**Caenorhabditis elegans cle-1, CLE-1C protein**

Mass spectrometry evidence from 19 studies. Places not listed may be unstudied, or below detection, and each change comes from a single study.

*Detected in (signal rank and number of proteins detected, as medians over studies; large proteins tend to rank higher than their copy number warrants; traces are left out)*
adult worm  rank 540 of 1900 (1 study)
young adult  rank 1300 of 5200 (2 studies, 790 to 1800)
gonad  rank 1000 of 2500 (1 study)
whole body  rank 1600 of 5100 (4 studies, 990 to 2500)
whole organism  rank 1500 of 3800 (7 studies, 390 to 1900)
whole animal  rank 1700 of 5000 (3 studies, 1400 to 1800)

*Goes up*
single whole adult Caenorhabditis elegans worms | adult day 10 vs adult day 1 | 23× (n=10)
single whole adult Caenorhabditis elegans worms | adult day 5 vs adult day 1 | 9.9× (n=11)
single whole adult Caenorhabditis elegans worms | adult day 10 vs adult day 5 | 2.1× (n=10)
insoluble protein aggregates from Caenorhabditis elegans | day 6 vs day 0, wild type | 5.3× (n=3)
whole adult C. elegans worms | day 5 vs day 1 of adulthood, wild type | 2.1× (n=4)
whole adult C. elegans worms | day 15 vs day 1 of adulthood, wild type | 2.5× (n=4)
whole adult Caenorhabditis elegans worms fed E. coli HT115 | ncl-1 RNAi vs control RNAi at adult day 12 | 1.6× (n=5)
whole adult Caenorhabditis elegans worms fed E. coli HT115 | adult day 12 vs adult day 2, both control RNAi | 2.5× (n=5)
1-day-old adult Caenorhabditis elegans wild-type worms | cisplatin (300 ug/ml, 6 h) vs untreated | 1.4× (n=4)
1-day-old adult Caenorhabditis elegans sek-1 mutant worms | cisplatin (300 ug/ml, 6 h) vs untreated, in sek-1 mutants | 1.5× (n=4)

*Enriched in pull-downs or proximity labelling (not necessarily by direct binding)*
anti-GFP immunoprecipitates from Caenorhabditis elegans animals | ENDU-2::EGFP pull-down vs control pull-down | quantified only in ENDU-2 IP (n=2)

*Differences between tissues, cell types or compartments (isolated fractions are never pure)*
Caenorhabditis elegans | gonad vs intestine, single-worm tissue | 12× higher (n=6)
Caenorhabditis elegans | gonad vs intestine, tissue pooled from five worms | 4.1× higher (n=4)